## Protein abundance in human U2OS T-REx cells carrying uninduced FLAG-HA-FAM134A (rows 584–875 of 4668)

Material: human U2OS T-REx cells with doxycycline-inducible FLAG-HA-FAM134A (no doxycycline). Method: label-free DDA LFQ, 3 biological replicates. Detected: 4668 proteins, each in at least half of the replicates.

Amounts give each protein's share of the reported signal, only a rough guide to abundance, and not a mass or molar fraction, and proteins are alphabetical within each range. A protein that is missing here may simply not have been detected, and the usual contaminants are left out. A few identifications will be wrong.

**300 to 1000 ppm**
Catenin beta-1 (CTNNB1); 116 kDa U5 small nuclear ribonucleoprotein component (EFTUD2); Electron transfer flavoprotein subunit alpha, mitochondrial (ETFA); COP9 signalosome complex subunit 1 (GPS1); DNA mismatch repair protein Msh2 (MSH2); RNA cytosine C(5)-methyltransferase NSUN2 (NSUN2); 26S proteasome non-ATPase regulatory subunit 8 (PSMD8); Thymosin beta-4 (TMSB4X); Vesicle-associated membrane protein-associated protein A (VAPA); Synaptic vesicle membrane protein VAT-1 homolog (VAT1).

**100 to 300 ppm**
Cytosolic acyl coenzyme A thioester hydrolase (ACOT7); Fatty acid CoA ligase Acsl3 (ACSL3); Actin-related protein 2 (ACTR2); Alcohol dehydrogenase class-3 (ADH5); Adenosine kinase (ADK); Mitochondrial inner membrane m-AAA protease component AFG3L2 (AFG3L2); Alkyldihydroxyacetonephosphate synthase, peroxisomal (AGPS); S-adenosylhomocysteine hydrolase-like protein 1 (AHCYL1); Protein AHNAK2 (AHNAK2).
Adenylate kinase isoenzyme 1 (AK1); CD166 antigen (ALCAM); 4-trimethylaminobutyraldehyde dehydrogenase (ALDH9A1); AMP deaminase 2 (AMPD2); Annexin A11 (ANXA11); Annexin A3 (ANXA3); AP-1 complex subunit gamma-1 (AP1G1); Apoptosis inhibitor 5 (API5); Adipocyte plasma membrane-associated protein (APMAP).
Adenine phosphoribosyltransferase (APRT); Rho GTPase-activating protein 1 (ARHGAP1); Atlastin-3 (ATL3); Copper transport protein ATOX1 (ATOX1); Sarcoplasmic/endoplasmic reticulum calcium ATPase 2 (ATP2A2); ATP synthase F(0) complex subunit g, mitochondrial (ATP5MG); ATP synthase peripheral stalk subunit d, mitochondrial (ATP5PD); V-type proton ATPase catalytic subunit A (ATP6V1A); V-type proton ATPase subunit B, brain isoform (ATP6V1B2).
Ataxin-2-like protein (ATXN2L); Beta-2-microglobulin (B2M); Mitochondrial dicarboxylate carrier (B4DLN1); BAG family molecular chaperone regulator 2 (BAG2); Barrier-to-autointegration factor (BANF1); Branched-chain-amino-acid aminotransferase, cytosolic (BCAT1); Biliverdin reductase A (BLVRA); Complement component 1 Q subcomponent-binding protein, mitochondrial (C1QBP); Calretinin (CALB2).
Calumenin (CALU); Cysteine--tRNA ligase, cytoplasmic (CARS1); Caveolae-associated protein 1 (CAVIN1); Carbonyl reductase [NADPH] 1 (CBR1); PAT complex subunit CCDC47 (CCDC47); Protein CDV3 homolog (CDV3); CUGBP Elav-like family member 1 (CELF1); Chromodomain-helicase-DNA-binding protein 4 (CHD4); Anamorsin (CIAPIN1).
Creatine kinase B-type (CKB); Clathrin light chain A (CLTA); UMP-CMP kinase (CMPK1); CCHC-type zinc finger nucleic acid binding protein (CNBP); Coatomer subunit beta (COPB1); COP9 signalosome complex subunit 3 (COPS3); COP9 signalosome complex subunit 4 (COPS4); Coronin-1C (CORO1C); Cytochrome c oxidase subunit 4 isoform 1, mitochondrial (COX4I1).
Oxygen-dependent coproporphyrinogen-III oxidase, mitochondrial (CPOX); Casein kinase II subunit alpha' (CSNK2A2); Casein kinase II subunit beta (CSNK2B); Cystatin-B (CSTB); Cleavage stimulation factor subunit 2 (CSTF2); Catenin delta-1 (CTNND1); Cathepsin B (CTSB); Cathepsin D (CTSD); Src substrate cortactin (CTTN).
Cullin-2 (CUL2); Cullin-4B (CUL4B); Protein CutA (CUTA); Cytoplasmic FMR1-interacting protein 1 (CYFIP1); CYFIP-related Rac1 interactor B (CYRIB); Drebrin-like protein (DBNL); Dolichyl-diphosphooligosaccharide--protein glycosyltransferase 48 kDa subunit (DDOST); ATP-dependent RNA helicase DDX3X (DDX3X/DDX3Y); Probable ATP-dependent RNA helicase DDX46 (DDX46).
Protein diaphanous homolog 1 (DIAPH1); Dihydrolipoyllysine-residue acetyltransferase component of pyruvate dehydrogenase complex, mitochondrial (DLAT); DnaJ homolog subfamily A member 2 (DNAJA2); DnaJ homolog subfamily B member 1 (DNAJB1); DnaJ homolog subfamily C member 8 (DNAJC8); Dynamin-2 (DNM2); Aspartyl aminopeptidase (DNPEP); Dipeptidyl peptidase 3 (DPP3); Dystonin (DST).
Destrin (DSTN); Cytoplasmic dynein 1 light intermediate chain 1 (DYNC1LI1); Proteasome adapter and scaffold protein ECM29 (ECPAS); Eukaryotic translation initiation factor 2A (EIF2A); Translation initiation factor eIF2B subunit beta (EIF2B2); Eukaryotic translation initiation factor 3 subunit G (EIF3G); Eukaryotic translation initiation factor 3 subunit H (EIF3H); Eukaryotic translation initiation factor 3 subunit J (EIF3J); Eukaryotic translation initiation factor 4E (EIF4E).
Eukaryotic translation initiation factor 5 (EIF5); Eukaryotic translation initiation factor 6 (EIF6); Protein enabled homolog (ENAH); Gamma-enolase (ENO2); Enhancer of rudimentary homolog (ERH); ERO1-like protein alpha (ERO1A); Endoplasmic reticulum resident protein 44 (ERP44); Eukaryotic peptide chain release factor subunit 1 (ETF1); Farnesyl pyrophosphate synthase (FDPS).
Four and a half LIM domains protein 1 (FHL1); Four and a half LIM domains protein 2 (FHL2); Peptidyl-prolyl cis-trans isomerase FKBP10 (FKBP10); Peptidyl-prolyl cis-trans isomerase FKBP3 (FKBP3); Ras GTPase-activating protein-binding protein 1 (G3BP1); UDP-glucose 4-epimerase (GALE); Rab GDP dissociation inhibitor alpha (GDI1); ATPase GET3 (GET3); Guanine nucleotide-binding protein G(I)/G(S)/G(T) subunit beta-2 (GNB2).
Glucosamine-6-phosphate deaminase 1 (GNPDA1); Glycerol-3-phosphate dehydrogenase, mitochondrial (GPD2); Gephyrin (GPHN); Glyoxylate reductase/hydroxypyruvate reductase (GRHPR); GrpE protein homolog 1, mitochondrial (GRPEL1); G-rich sequence factor 1 (GRSF1); Glutathione reductase, mitochondrial (GSR); Glutathione synthetase (GSS); Toll-like receptor 9 (H0Y858).
Histone H2A type 1-J (H2AC14/H2AC12/H2AJ/…); Histone H2B type 1-L (H2BC13/H2BC14/H2BC15/…); Histone H3.3 (H3-3A/H3-4/H3-5); Histone H4 (H4C1); Very-long-chain (3R)-3-hydroxyacyl-CoA dehydratase 3 (HACD3); Histidine--tRNA ligase, cytoplasmic (HARS1); Host cell factor 1 (HCFC1); Vigilin (HDLBP); Hepatocyte growth factor-regulated tyrosine kinase substrate (HGS).
Hexokinase-1 (HK1); HLA class I histocompatibility antigen, A alpha chain (HLA-A); HLA class I histocompatibility antigen, B alpha chain (HLA-B); Heterogeneous nuclear ribonucleoproteins A2/B1 (HNRNPA2B1); Heterogeneous nuclear ribonucleoprotein L (HNRNPL); Heterogeneous nuclear ribonucleoprotein U-like protein 1 (HNRNPUL1); Isoleucine--tRNA ligase, mitochondrial (IARS2); Insulin-degrading enzyme (IDE); Isocitrate dehydrogenase [NAD] subunit alpha, mitochondrial (IDH3A).
Interleukin enhancer-binding factor 3 (ILF3); Scaffold protein ILK (ILK); MICOS complex subunit MIC60 (IMMT); Integrin alpha-3 (ITGA3); KH domain-containing, RNA-binding, signal transduction-associated protein 1 (KHDRBS1); Chromosome-associated kinesin KIF4A (KIF4A); Kinesin light chain 2 (KLC2); Importin subunit alpha-7 (KPNA6); La-related protein 1 (LARP1).
Lamin-B1 (LMNB1); Putative RNA-binding protein Luc7-like 2 (LUC7L2); Mesencephalic astrocyte-derived neurotrophic factor (MANF); Dual specificity mitogen-activated protein kinase kinase 1 (MAP2K1); Malignant T-cell-amplified sequence 1 (MCTS1); NAD-dependent malic enzyme, mitochondrial (ME2); MMS19 nucleotide excision repair protein homolog (MMS19); S-methyl-5'-thioadenosine phosphorylase (MTAP); Bifunctional methylenetetrahydrofolate dehydrogenase/cyclohydrolase, mitochondrial (MTHFD2).
Exosome RNA helicase MTR4 (MTREX); Unconventional myosin-Ic (MYO1C); N-acetylneuraminate-9-phosphate synthase (NANS); Nucleosome assembly protein 1-like 4 (NAP1L4); Condensin complex subunit 3 (NCAPG); Condensin complex subunit 2 (NCAPH); Protein NipSnap homolog 1 (NIPSNAP1); Neurolysin, mitochondrial (NLN); NPC intracellular cholesterol transporter 2 (NPC2).
NAD(P)H dehydrogenase [quinone] 1 (NQO1); Nuclear pore complex protein Nup93 (NUP93); 2-oxoglutarate dehydrogenase complex component E1 (OGDH); Platelet-activating factor acetylhydrolase IB subunit beta (PAFAH1B1); Platelet-activating factor acetylhydrolase IB subunit alpha1 (PAFAH1B3); Serine/threonine-protein kinase PAK 2 (PAK2); Bifunctional 3'-phosphoadenosine 5'-phosphosulfate synthase 2 (PAPSS2); PEST proteolytic signal-containing nuclear protein (PCNP); Programmed cell death protein 5 (PDCD5).
Pyruvate dehydrogenase E1 component subunit alpha, somatic form, mitochondrial (PDHA1); PDZ and LIM domain protein 4 (PDLIM4); Sister chromatid cohesion protein PDS5 homolog A (PDS5A); Prefoldin subunit 5 (PFDN5); Phosphoglucomutase-1 (PGM1); Phospholipase A-2-activating protein (PLAA); Mitochondrial-processing peptidase subunit alpha (PMPCA); Pyridoxine-5'-phosphate oxidase (PNPO); Polyribonucleotide nucleotidyltransferase 1, mitochondrial (PNPT1).
DNA-directed RNA polymerase II subunit RPB2 (POLR2B); NADPH--cytochrome P450 reductase (POR); Amidophosphoribosyltransferase (PPAT); Peptidyl-prolyl cis-trans isomerase D (PPID); Peptidyl-prolyl cis-trans isomerase F, mitochondrial (PPIF); Protein phosphatase methylesterase 1 (PPME1); Serine/threonine-protein phosphatase 2A 65 kDa regulatory subunit A beta isoform (PPP2R1B); Peroxiredoxin-4 (PRDX4); Pre-mRNA-processing factor 19 (PRPF19).
Ribose-phosphate pyrophosphokinase 1 (PRPS1); Prosaposin (PSAP); Proteasome subunit beta type-7 (PSMB7); 26S proteasome non-ATPase regulatory subunit 6 (PSMD6); Proteasome activator complex subunit 3 (PSME3); Serine/threonine-protein phosphatase 2A activator (PTPA); Tyrosine-protein phosphatase non-receptor type 1 (PTPN1); Tyrosine-protein phosphatase non-receptor type 11 (PTPN11); Glycogen phosphorylase, brain form (PYGB).
Ras-related protein Rab-10 (RAB10); Ras-related protein Rab-1B (RAB1B); Ras-related protein Rab-5C (RAB5C); Ras-related protein Rab-7a (RAB7A); Histone-binding protein RBBP7 (RBBP7); Radixin (RDX); Transforming protein RhoA (RHOA); Replication protein A 70 kDa DNA-binding subunit (RPA1); Replication protein A 32 kDa subunit (RPA2).
Large ribosomal subunit protein eL29 (RPL29); Large ribosomal subunit protein eL34 (RPL34); Large ribosomal subunit protein uL29 (RPL35); Large ribosomal subunit protein eL43 (RPL37A); Small ribosomal subunit protein uS19 (RPS15); Small ribosomal subunit protein eS21 (RPS21); Small ribosomal subunit protein uS12 (RPS23); Small ribosomal subunit protein eS24 (RPS24); Small ribosomal subunit protein eS26 (RPS26).
Ribosomal protein eS27-like (RPS27L); Small ribosomal subunit protein uS14 (RPS29); RNA transcription, translation and transport factor protein (RTRAF); SUMO-activating enzyme subunit 1 (SAE1); Ribosome maturation protein SBDS (SBDS); Secernin-1 (SCRN1); Vesicle-trafficking protein SEC22b (SEC22B); Protein transport protein Sec23A (SEC23A); SERPINE1 mRNA-binding protein 1 (SERBP1).
Splicing factor 3A subunit 3 (SF3A3); Sideroflexin-1 (SFXN1); ADP/ATP translocase 3 (SLC25A6); Structural maintenance of chromosomes protein 1A (SMC1A); Structural maintenance of chromosomes flexible hinge domain-containing protein 1 (SMCHD1); Spermine synthase (SMS); Small nuclear ribonucleoprotein Sm D1 (SNRPD1); Sorting nexin-2 (SNX2); Superoxide dismutase [Mn], mitochondrial (SOD2).
Sorbitol dehydrogenase (SORD); Sorcin (SRI); Signal recognition particle 14 kDa protein (SRP14); Signal recognition particle subunit SRP54 (SRP54); Signal recognition particle 9 kDa protein (SRP9); Serrate RNA effector molecule homolog (SRRT); Signal transducer and activator of transcription 3 (STAT3); Stomatin-like protein 2, mitochondrial (STOML2); Protein SGT1 homolog (SUGT1).
Nesprin-1 (SYNE1); TAR DNA-binding protein 43 (TARDBP); Tubulin-folding cofactor B (TBCB); FAST kinase domain-containing protein 4 (TBRG4); Transcription elongation regulator 1 (TCERG1); Fructose-2,6-bisphosphatase TIGAR (TIGAR); Mitochondrial import inner membrane translocase subunit TIM44 (TIMM44); Transmembrane emp24 domain-containing protein 10 (TMED10); Mitochondrial import receptor subunit TOM34 (TOMM34).
Tumor protein D54 (TPD52L2); Tropomyosin alpha-4 chain (TPM4); E3 ubiquitin/ISG15 ligase TRIM25 (TRIM25); Multifunctional methyltransferase subunit TRM112-like protein (TRMT112); Translin (TSN); Twinfilin-2 (TWF2); Alpha-taxilin (TXLNA); Thioredoxin-like protein 1 (TXNL1); Splicing factor U2AF 65 kDa subunit (U2AF2).
SUMO-activating enzyme subunit 2 (UBA2); Ubiquitin-conjugating enzyme E2 C (UBE2C); SUMO-conjugating enzyme UBC9 (UBE2I); Ubiquitin-conjugating enzyme E2 K (UBE2K); Ubiquitin-conjugating enzyme E2 L3 (UBE2L3); Ubiquitin-conjugating enzyme E2 Z (UBE2Z); Ubiquilin-1 (UBQLN1); E3 ubiquitin-protein ligase UBR4 (UBR4); UDP-glucose 6-dehydrogenase (UGDH).
UDP-glucose:glycoprotein glucosyltransferase 1 (UGGT1); Uridine 5'-monophosphate synthase (UMPS); Cytochrome b-c1 complex subunit 1, mitochondrial (UQCRC1); Cytochrome b-c1 complex subunit 2, mitochondrial (UQCRC2); General vesicular transport factor p115 (USO1); Ubiquitin carboxyl-terminal hydrolase 7 (USP7); Prefoldin subunit 3 (VBP1); Non-selective voltage-gated ion channel VDAC1 (VDAC1); Non-selective voltage-gated ion channel VDAC2 (VDAC2).
Vacuolar protein sorting-associated protein VTA1 homolog (VTA1); Tryptophan--tRNA ligase, cytoplasmic (WARS1); Centromere/kinetochore protein zw10 homolog (ZW10).